Title: Uncharacterized protein At4g37920 (At4g37920), Arabidopsis thaliana [Q84WN0]

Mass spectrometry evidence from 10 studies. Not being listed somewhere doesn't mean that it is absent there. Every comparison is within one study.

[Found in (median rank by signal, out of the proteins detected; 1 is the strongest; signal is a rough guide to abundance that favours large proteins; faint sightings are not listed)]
• whole plant  #3400 of 8500 (2 studies, 2800 to 4000)
• seedling  #3300 of 5800 (5 studies, 1500 to 4600)

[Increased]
• seedlings of Arabidopsis thaliana Col-0; clpc1 mutant vs wild type: 2.4x (n=3)
• seedlings of Arabidopsis thaliana Col-0; gun1-101 clpc1 double mutant (20 days) vs wild type (11 days): 3.5x (n=3)

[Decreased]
• whole seedlings of Arabidopsis thaliana Col-0 grown 3 days in the dark; 96 h white light vs 0 h (etiolated): 4.5x (n=3)
• 12-day-old Arabidopsis thaliana seedlings; snap33-1 mutant vs wild type: 1.5x (n=3)
• Arabidopsis thaliana Col-0 plants; carbon starvation vs control with carbon: quantified only in control (n=4)
• Arabidopsis thaliana Col-0 plants; nitrogen starvation vs control with nitrogen: 6.8x (n=4)
• Arabidopsis thaliana plants; carbon starvation vs control with carbon, in atg7 knockout: quantified only in atg7 control (n=4)
• Arabidopsis thaliana plants; nitrogen starvation vs control with nitrogen, in atg7 knockout: 1.8x (n=4)